Title: iglr-2 – Immunoglobulin domain and leucine-rich repeat-containing protein 2 in Caenorhabditis elegans

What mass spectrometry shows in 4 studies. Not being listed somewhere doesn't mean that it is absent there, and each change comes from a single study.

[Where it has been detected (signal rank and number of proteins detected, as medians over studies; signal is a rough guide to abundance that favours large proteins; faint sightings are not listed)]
* whole animal	rank 3500 of 5500 (2 studies, 3400 to 3600)
* young adult	rank 3600 of 5400 (1 study)

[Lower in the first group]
* ncl-1 RNAi vs control RNAi at adult day 12 [whole adult Caenorhabditis elegans worms fed E. coli HT115]: 4-fold (n=5)